Title: CYP21-1 (Peptidyl-prolyl cis-trans isomerase CYP21-1), Arabidopsis thaliana [O49605]

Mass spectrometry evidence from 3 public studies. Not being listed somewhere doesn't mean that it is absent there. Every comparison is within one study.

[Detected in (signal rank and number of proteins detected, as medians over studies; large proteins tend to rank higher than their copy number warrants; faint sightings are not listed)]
  whole plant  #4200 of 10000 (1 study)

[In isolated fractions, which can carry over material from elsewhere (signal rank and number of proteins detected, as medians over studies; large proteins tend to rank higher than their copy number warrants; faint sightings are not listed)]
  root, plasma membrane  #1100 of 4800 (1 study)

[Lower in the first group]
  imbibed (48 h) vs after-ripened seeds, monosomal fraction — seeds of Arabidopsis thaliana accession Cvi-0 — 3.5-fold (n=3)